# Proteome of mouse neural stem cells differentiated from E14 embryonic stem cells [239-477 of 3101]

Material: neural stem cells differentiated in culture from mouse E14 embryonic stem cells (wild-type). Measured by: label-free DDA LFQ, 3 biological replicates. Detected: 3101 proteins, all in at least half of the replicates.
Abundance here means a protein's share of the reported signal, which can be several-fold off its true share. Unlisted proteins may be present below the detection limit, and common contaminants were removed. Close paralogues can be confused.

| Gene | Protein | Abundance (%) | Detected in |
| --- | --- | --- | --- |
| Psip1 | PC4 and SFRS1-interacting protein | 0.086 | 3/3 |
| Tpm3 | Tropomyosin alpha-3 chain | 0.086 | 3/3 |
| Thumpd3 | tRNA (guanine(6)-N(2))-methyltransferase THUMP3 | 0.086 | 3/3 |
| Snrpd3 | Small nuclear ribonucleoprotein Sm D3 | 0.084 | 3/3 |
| Eif2s3x | Eukaryotic translation initiation factor 2 subunit 3, X-linked | 0.083 | 3/3 |
| Actn4 | Alpha-actinin-4 | 0.082 | 3/3 |
| Xpo1 | Exportin-1 | 0.082 | 3/3 |
| Srsf7 | Serine/arginine-rich splicing factor 7 | 0.081 | 3/3 |
| Fkbp4 | Peptidyl-prolyl cis-trans isomerase FKBP4 | 0.081 | 3/3 |
| Ezr | Ezrin | 0.081 | 3/3 |
| Ppp1r11 | E3 ubiquitin-protein ligase PPP1R11 | 0.081 | 3/3 |
| Tbca | Tubulin-specific chaperone A | 0.081 | 3/3 |
| Ssbp1 | Single-stranded DNA-binding protein, mitochondrial | 0.08 | 3/3 |
| Hsp90b1 | Endoplasmin | 0.08 | 3/3 |
| Rpl13a | Large ribosomal subunit protein uL13 | 0.079 | 3/3 |
| Rpl5 | Large ribosomal subunit protein uL18 | 0.079 | 3/3 |
| Ppp2r1a | Serine/threonine-protein phosphatase 2A 65 kDa regulatory subunit A alpha isoform | 0.079 | 3/3 |
| Adh5 | Alcohol dehydrogenase class-3 | 0.078 | 3/3 |
| Ppa1 | Inorganic pyrophosphatase | 0.077 | 3/3 |
| Rpl24 | Large ribosomal subunit protein eL24 | 0.077 | 3/3 |
| Msn | Moesin | 0.076 | 3/3 |
| Nono | Non-POU domain-containing octamer-binding protein | 0.076 | 3/3 |
| Dnaja1 | DnaJ homolog subfamily A member 1 | 0.076 | 3/3 |
| Cct8 | T-complex protein 1 subunit theta | 0.075 | 3/3 |
| Usp7 | Ubiquitin carboxyl-terminal hydrolase 7 | 0.074 | 3/3 |
| Rab1a | Ras-related protein Rab-1A | 0.074 | 3/3 |
| Eif1/Eif1b | Eukaryotic translation initiation factor 1 | 0.073 | 3/3 |
| Uck2 | Uridine-cytidine kinase 2 | 0.072 | 3/3 |
| Psmd8 | 26S proteasome non-ATPase regulatory subunit 8 | 0.072 | 3/3 |
| Arf3/Arf1/Arf2 | ADP-ribosylation factor 3 | 0.071 | 3/3 |
| Igf2bp1 | Insulin-like growth factor 2 mRNA-binding protein 1 | 0.071 | 3/3 |
| Anp32a | Acidic leucine-rich nuclear phosphoprotein 32 family member A | 0.071 | 3/3 |
| Akr1b1 | Aldo-keto reductase family 1 member B1 | 0.071 | 3/3 |
| Ldhb | L-lactate dehydrogenase B chain | 0.071 | 3/3 |
| Lmnb1 | Lamin-B1 | 0.071 | 3/3 |
| Pcbp2 | Poly(rC)-binding protein 2 | 0.071 | 3/3 |
| Rap1b/Rap1a | Ras-related protein Rap-1b | 0.07 | 3/3 |
| St13 | Hsc70-interacting protein | 0.07 | 3/3 |
| Rpl21 | Large ribosomal subunit protein eL21 | 0.07 | 3/3 |
| Septin1 | Septin-1 | 0.069 | 3/3 |
| Eif4h | Eukaryotic translation initiation factor 4H | 0.069 | 3/3 |
| Gpi | Glucose-6-phosphate isomerase | 0.069 | 3/3 |
| Srsf6 | Serine/arginine-rich splicing factor 6 | 0.069 | 3/3 |
| Idi1 | Isopentenyl-diphosphate Delta-isomerase 1 | 0.069 | 3/3 |
| Psmd12 | 26S proteasome non-ATPase regulatory subunit 12 | 0.069 | 3/3 |
| Dynll1 | Dynein light chain 1, cytoplasmic | 0.069 | 3/3 |
| RTRAF | RNA transcription, translation and transport factor protein | 0.068 | 3/3 |
| Glo1 | Lactoylglutathione lyase | 0.068 | 3/3 |
| Tagln2 | Transgelin-2 | 0.068 | 3/3 |
| Paics | Bifunctional phosphoribosylaminoimidazole carboxylase/phosphoribosylaminoimidazole succinocarboxamide synthetase | 0.067 | 3/3 |
| Dbi | Acyl-CoA-binding protein | 0.066 | 3/3 |
| Mat2a | S-adenosylmethionine synthase isoform type-2 | 0.066 | 3/3 |
| Prmt1 | Protein arginine N-methyltransferase 1 | 0.066 | 3/3 |
| Dhx9 | ATP-dependent RNA helicase A | 0.065 | 3/3 |
| Atic | Bifunctional purine biosynthesis protein ATIC | 0.065 | 3/3 |
| Dnmt3b | DNA (cytosine-5)-methyltransferase 3B | 0.065 | 3/3 |
| Lrrc59 | Leucine-rich repeat-containing protein 59 | 0.065 | 3/3 |
| Eif3f | Eukaryotic translation initiation factor 3 subunit F | 0.065 | 3/3 |
| Myh9 | Myosin-9 | 0.065 | 3/3 |
| Rps21 | Small ribosomal subunit protein eS21 | 0.065 | 3/3 |
| Ywhah | 14-3-3 protein eta | 0.065 | 3/3 |
| Pdia6 | Protein disulfide-isomerase A6 | 0.065 | 3/3 |
| Impdh2 | Inosine-5'-monophosphate dehydrogenase 2 | 0.065 | 3/3 |
| Sptan1 | Spectrin alpha chain, non-erythrocytic 1 | 0.064 | 3/3 |
| H2az2/H2az1 | Histone H2A.V | 0.064 | 3/3 |
| Atox1 | Copper transport protein ATOX1 | 0.064 | 3/3 |
| Hdac1 | Histone deacetylase 1 | 0.064 | 3/3 |
| Mcts1 | Malignant T-cell-amplified sequence 1 | 0.064 | 3/3 |
| Rps15 | Small ribosomal subunit protein uS19 | 0.064 | 3/3 |
| Hnrnpl | Heterogeneous nuclear ribonucleoprotein L | 0.064 | 3/3 |
| Mcm7 | DNA replication licensing factor MCM7 | 0.063 | 3/3 |
| Msh6 | DNA mismatch repair protein Msh6 | 0.063 | 3/3 |
| Nudc | Nuclear migration protein nudC | 0.063 | 3/3 |
| Marcksl1 | MARCKS-related protein | 0.063 | 3/3 |
| Sub1 | Activated RNA polymerase II transcriptional coactivator p15 | 0.063 | 3/3 |
| Dut | Deoxyuridine 5'-triphosphate nucleotidohydrolase | 0.062 | 3/3 |
| Pa2g4 | Proliferation-associated protein 2G4 | 0.062 | 3/3 |
| Ddx39a | ATP-dependent RNA helicase DDX39A | 0.062 | 3/3 |
| Ctnna1 | Catenin alpha-1 | 0.062 | 3/3 |
| Anp32e | Acidic leucine-rich nuclear phosphoprotein 32 family member E | 0.062 | 3/3 |
| Eif4a3 | Eukaryotic initiation factor 4A-III | 0.062 | 3/3 |
| Fkbp1a | Peptidyl-prolyl cis-trans isomerase FKBP1A | 0.062 | 3/3 |
| Snrpd1 | Small nuclear ribonucleoprotein Sm D1 | 0.061 | 3/3 |
| Rtf1 | RNA polymerase-associated protein RTF1 homolog | 0.061 | 3/3 |
| Abracl | Costars family protein ABRACL | 0.061 | 3/3 |
| Kars1 | Lysine--tRNA ligase | 0.061 | 3/3 |
| Psma5 | Proteasome subunit alpha type-5 | 0.061 | 3/3 |
| Alyref/Alyref2 | THO complex subunit 4 | 0.061 | 3/3 |
| Vdac1 | Non-selective voltage-gated ion channel VDAC1 | 0.061 | 3/3 |
| Fkbp3 | Peptidyl-prolyl cis-trans isomerase FKBP3 | 0.061 | 3/3 |
| Slc25a5 | ADP/ATP translocase 2 | 0.06 | 3/3 |
| Stmn2 | Stathmin-2 | 0.06 | 3/3 |
| Prim2 | DNA primase large subunit | 0.06 | 3/3 |
| Psma6 | Proteasome subunit alpha type-6 | 0.06 | 3/3 |
| Psmc3 | 26S proteasome regulatory subunit 6A | 0.06 | 3/3 |
| Rps27l | Small ribosomal subunit protein eS27-like | 0.06 | 3/3 |
| Rcc2 | Protein RCC2 | 0.059 | 3/3 |
| Taldo1 | Transaldolase | 0.058 | 3/3 |
| Lars1 | Leucine--tRNA ligase, cytoplasmic | 0.058 | 3/3 |
| Afg2a | ATPase family gene 2 protein homolog A | 0.058 | 3/3 |
| Ahsa1 | Activator of 90 kDa heat shock protein ATPase homolog 1 | 0.058 | 3/3 |
| Uba2 | SUMO-activating enzyme subunit 2 | 0.058 | 3/3 |
| Skp1 | S-phase kinase-associated protein 1 | 0.057 | 3/3 |
| Tmpo | Lamina-associated polypeptide 2, isoforms alpha/zeta | 0.057 | 3/3 |
| Ruvbl1 | RuvB-like 1 | 0.057 | 3/3 |
| Clns1a | Methylosome subunit pICln | 0.057 | 3/3 |
| Aprt | Adenine phosphoribosyltransferase | 0.056 | 3/3 |
| Uba1 | Ubiquitin-like modifier-activating enzyme 1 | 0.056 | 3/3 |
| Slc2a3 | Solute carrier family 2, facilitated glucose transporter member 3 | 0.055 | 3/3 |
| Ube2k | Ubiquitin-conjugating enzyme E2 K | 0.055 | 3/3 |
| Ddx39b | Spliceosome RNA helicase Ddx39b | 0.055 | 3/3 |
| Hint1 | Adenosine 5'-monophosphoramidase HINT1 | 0.055 | 3/3 |
| Rab6a/Rab6b | Ras-related protein Rab-6A | 0.055 | 3/3 |
| Hnrnpul2 | Heterogeneous nuclear ribonucleoprotein U-like protein 2 | 0.055 | 3/3 |
| Park7 | Parkinson disease protein 7 homolog | 0.054 | 3/3 |
| Srsf1 | Serine/arginine-rich splicing factor 1 | 0.054 | 3/3 |
| Nutf2 | Nuclear transport factor 2 | 0.054 | 3/3 |
| Psma1 | Proteasome subunit alpha type-1 | 0.054 | 3/3 |
| Vapa | Vesicle-associated membrane protein-associated protein A | 0.054 | 3/3 |
| Eif3m | Eukaryotic translation initiation factor 3 subunit M | 0.054 | 3/3 |
| Psma2 | Proteasome subunit alpha type-2 | 0.054 | 3/3 |
| Cbx3 | Chromobox protein homolog 3 | 0.054 | 3/3 |
| Cdc42 | Cell division control protein 42 homolog | 0.054 | 3/3 |
| Psmc1 | 26S proteasome regulatory subunit 4 | 0.054 | 3/3 |
| Eif6 | Eukaryotic translation initiation factor 6 | 0.053 | 3/3 |
| Eif3e | Eukaryotic translation initiation factor 3 subunit E | 0.053 | 3/3 |
| Eif2s2 | Eukaryotic translation initiation factor 2 subunit 2 | 0.053 | 3/3 |
| Ube2v1/Ube2v2 | Ubiquitin-conjugating enzyme E2 variant 1 | 0.053 | 3/3 |
| Txnrd1 | Thioredoxin reductase 1, cytoplasmic | 0.052 | 3/3 |
| Kpna2 | Importin subunit alpha-1 | 0.052 | 3/3 |
| Tubb6 | Tubulin beta-6 chain | 0.052 | 3/3 |
| Acat2 | Acetyl-CoA acetyltransferase, cytosolic | 0.052 | 3/3 |
| Krt8 | Keratin, type II cytoskeletal 8 | 0.052 | 3/3 |
| Cacybp | Calcyclin-binding protein | 0.051 | 3/3 |
| Rpn2 | Dolichyl-diphosphooligosaccharide--protein glycosyltransferase subunit 2 | 0.051 | 3/3 |
| Psma3 | Proteasome subunit alpha type-3 | 0.051 | 3/3 |
| Mpp2 | MAGUK p55 subfamily member 2 | 0.051 | 2/3 |
| Flna | Filamin-A | 0.051 | 3/3 |
| Hnrnpc | Heterogeneous nuclear ribonucleoproteins C1/C2 | 0.05 | 3/3 |
| Got2 | Aspartate aminotransferase, mitochondrial | 0.05 | 3/3 |
| Gsta4 | Glutathione S-transferase A4 | 0.05 | 3/3 |
| Psmb6 | Proteasome subunit beta type-6 | 0.05 | 3/3 |
| Eif2s1 | Eukaryotic translation initiation factor 2 subunit 1 | 0.05 | 3/3 |
| Isyna1 | Inositol-3-phosphate synthase 1 | 0.05 | 3/3 |
| Exoc8 | Exocyst complex component 8 | 0.05 | 3/3 |
| Vim | Vimentin | 0.049 | 3/3 |
| Sae1 | SUMO-activating enzyme subunit 1 | 0.049 | 3/3 |
| Gars1 | Glycine--tRNA ligase | 0.049 | 3/3 |
| Apex1 | DNA repair nuclease/redox regulator APEX1 | 0.049 | 3/3 |
| Crnkl1 | Crooked neck-like protein 1 | 0.049 | 3/3 |
| Raver1 | Ribonucleoprotein PTB-binding 1 | 0.049 | 3/3 |
| Pdap1 | 28 kDa heat- and acid-stable phosphoprotein | 0.049 | 3/3 |
| Gart | Trifunctional purine biosynthetic protein adenosine-3 | 0.049 | 3/3 |
| Lsm7 | U6 snRNA-associated Sm-like protein LSm7 | 0.048 | 3/3 |
| Cgn | Cingulin | 0.048 | 3/3 |
| Mapre1 | Microtubule-associated protein RP/EB family member 1 | 0.048 | 3/3 |
| Nln | Neurolysin, mitochondrial | 0.048 | 3/3 |
| Ube2i | SUMO-conjugating enzyme UBC9 | 0.048 | 3/3 |
| Cox5a | Cytochrome c oxidase subunit 5A, mitochondrial | 0.047 | 3/3 |
| Ddx21 | Nucleolar RNA helicase 2 | 0.047 | 3/3 |
| Cdv3 | Protein CDV3 | 0.047 | 3/3 |
| Khdrbs1 | KH domain-containing, RNA-binding, signal transduction-associated protein 1 | 0.047 | 3/3 |
| G3bp2 | Ras GTPase-activating protein-binding protein 2 | 0.047 | 3/3 |
| Mcm6 | DNA replication licensing factor MCM6 | 0.047 | 3/3 |
| Ssb | Lupus La protein homolog | 0.046 | 3/3 |
| Serpinh1 | Serpin H1 | 0.046 | 3/3 |
| Ftl1 | Ferritin light chain 1 | 0.046 | 3/3 |
| Gmps | GMP synthase [glutamine-hydrolyzing] | 0.046 | 3/3 |
| Psmd7 | 26S proteasome non-ATPase regulatory subunit 7 | 0.046 | 3/3 |
| U2af2 | Splicing factor U2AF 65 kDa subunit | 0.046 | 3/3 |
| Ddx1 | ATP-dependent RNA helicase DDX1 | 0.046 | 3/3 |
| Vdac2 | Non-selective voltage-gated ion channel VDAC2 | 0.046 | 3/3 |
| Echs1 | Enoyl-CoA hydratase, mitochondrial | 0.045 | 3/3 |
| Csnk2a1 | Casein kinase II subunit alpha | 0.045 | 3/3 |
| Rtcb | RNA-splicing ligase RtcB homolog | 0.045 | 3/3 |
| Hypk | Huntingtin-interacting protein K | 0.045 | 3/3 |
| Stx8 | Syntaxin-8 | 0.045 | 3/3 |
| Pfkl | ATP-dependent 6-phosphofructokinase, liver type | 0.045 | 3/3 |
| Sfr1 | Swi5-dependent recombination DNA repair protein 1 homolog | 0.044 | 3/3 |
| Nedd4 | E3 ubiquitin-protein ligase NEDD4 | 0.044 | 3/3 |
| Iqgap1 | Ras GTPase-activating-like protein IQGAP1 | 0.044 | 3/3 |
| Sde2 | Splicing regulator SDE2 | 0.044 | 3/3 |
| Snrpe | Small nuclear ribonucleoprotein E | 0.044 | 3/3 |
| Jpt2 | Jupiter microtubule associated homolog 2 | 0.044 | 3/3 |
| Mdh1 | Malate dehydrogenase, cytoplasmic | 0.044 | 3/3 |
| Got1 | Aspartate aminotransferase, cytoplasmic | 0.043 | 3/3 |
| Ube2d3/Ube2d2b/Ube2d2 | Ubiquitin-conjugating enzyme E2 D3 | 0.043 | 3/3 |
| Prpf8 | Pre-mRNA-processing-splicing factor 8 | 0.043 | 3/3 |
| Ganab | Neutral alpha-glucosidase AB | 0.043 | 3/3 |
| Sec61b | Protein transport protein Sec61 subunit beta | 0.043 | 3/3 |
| Nup62 | Nuclear pore glycoprotein p62 | 0.043 | 3/3 |
| Eprs1 | Bifunctional glutamate/proline--tRNA ligase | 0.043 | 3/3 |
| Psma4 | Proteasome subunit alpha type-4 | 0.043 | 3/3 |
| Dcakd | Dephospho-CoA kinase domain-containing protein | 0.043 | 3/3 |
| Mtco2 | Cytochrome c oxidase subunit 2 | 0.042 | 3/3 |
| Sf3a3 | Splicing factor 3A subunit 3 | 0.042 | 3/3 |
| Slc25a3 | Solute carrier family 25 member 3 | 0.042 | 3/3 |
| Eif3c | Eukaryotic translation initiation factor 3 subunit C | 0.042 | 3/3 |
| Tpm4 | Tropomyosin alpha-4 chain | 0.042 | 3/3 |
| Atp5pb | ATP synthase peripheral stalk subunit b, mitochondrial | 0.042 | 3/3 |
| Psme3 | Proteasome activator complex subunit 3 | 0.042 | 3/3 |
| Fubp1 | Far upstream element-binding protein 1 | 0.042 | 3/3 |
| Eif3h | Eukaryotic translation initiation factor 3 subunit H | 0.042 | 3/3 |
| Ppp2ca | Serine/threonine-protein phosphatase 2A catalytic subunit alpha isoform | 0.042 | 3/3 |
| Rhoa/Rhoc | Transforming protein RhoA | 0.042 | 3/3 |
| Eftud2 | 116 kDa U5 small nuclear ribonucleoprotein component | 0.041 | 3/3 |
| Hnrnpdl | Heterogeneous nuclear ribonucleoprotein D-like | 0.041 | 3/3 |
| Cap1 | Adenylyl cyclase-associated protein 1 | 0.041 | 3/3 |
| Nup98 | Nuclear pore complex protein Nup98-Nup96 | 0.041 | 3/3 |
| Grpel1 | GrpE protein homolog 1, mitochondrial | 0.041 | 3/3 |
| Map2 | Microtubule-associated protein 2 | 0.041 | 3/3 |
| Psmd13 | 26S proteasome non-ATPase regulatory subunit 13 | 0.041 | 3/3 |
| Csnk2b | Casein kinase II subunit beta | 0.04 | 3/3 |
| Gnb2 | Guanine nucleotide-binding protein G(I)/G(S)/G(T) subunit beta-2 | 0.04 | 3/3 |
| Ptrh2 | Peptidyl-tRNA hydrolase 2, mitochondrial | 0.04 | 3/3 |
| Eif1ax | Eukaryotic translation initiation factor 1A, X-chromosomal | 0.04 | 3/3 |
| Cnbp | CCHC-type zinc finger nucleic acid binding protein | 0.04 | 3/3 |
| Eif3j1/Eif3j2 | Eukaryotic translation initiation factor 3 subunit J-A | 0.04 | 3/3 |
| Elavl1 | ELAV-like protein 1 | 0.04 | 3/3 |
| Chd4 | Chromodomain-helicase-DNA-binding protein 4 | 0.04 | 3/3 |
| Eif4g2 | Eukaryotic translation initiation factor 4 gamma 2 | 0.04 | 3/3 |
| Top1 | DNA topoisomerase 1 | 0.039 | 3/3 |
| Ddx49 | Probable ATP-dependent RNA helicase DDX49 | 0.039 | 3/3 |
| Eif3g | Eukaryotic translation initiation factor 3 subunit G | 0.039 | 3/3 |
| Marcks | Myristoylated alanine-rich C-kinase substrate | 0.039 | 3/3 |
| Myl12b | Myosin regulatory light chain 12B | 0.039 | 3/3 |
| Actl6a | Actin-like protein 6A | 0.039 | 3/3 |
| Phgdh | D-3-phosphoglycerate dehydrogenase | 0.039 | 3/3 |
| Dpysl2 | Dihydropyrimidinase-related protein 2 | 0.039 | 3/3 |
| Copb1 | Coatomer subunit beta | 0.039 | 3/3 |
| Grwd1 | Glutamate-rich WD repeat-containing protein 1 | 0.039 | 3/3 |
| Hspg2 | Basement membrane-specific heparan sulfate proteoglycan core protein | 0.038 | 3/3 |
| Etf1 | Eukaryotic peptide chain release factor subunit 1 | 0.038 | 3/3 |
| Nampt | Nicotinamide phosphoribosyltransferase | 0.038 | 3/3 |
| Mapk1 | Mitogen-activated protein kinase 1 | 0.038 | 3/3 |
| Ubr4 | E3 ubiquitin-protein ligase UBR4 | 0.038 | 3/3 |
| Cdk1 | Cyclin-dependent kinase 1 | 0.038 | 3/3 |
| Snrpg | Small nuclear ribonucleoprotein G | 0.038 | 3/3 |
| Hsph1 | Heat shock protein 105 kDa | 0.038 | 3/3 |